Leishmania donovani LDBPK_070640, Sel1 repeat family protein

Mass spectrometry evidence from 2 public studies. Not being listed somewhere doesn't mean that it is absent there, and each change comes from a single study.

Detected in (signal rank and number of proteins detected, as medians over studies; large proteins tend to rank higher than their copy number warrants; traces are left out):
- axenic amastigotes  #740 of 2500 (1 study)
- cultured cells  #3800 of 5600 (1 study)

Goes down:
- 48 h putrescine starvation vs putrescine-supplemented 0 h — Leishmania donovani ornithine decarboxylase deletion (del-odc) promastigotes — 2.3× (n=3)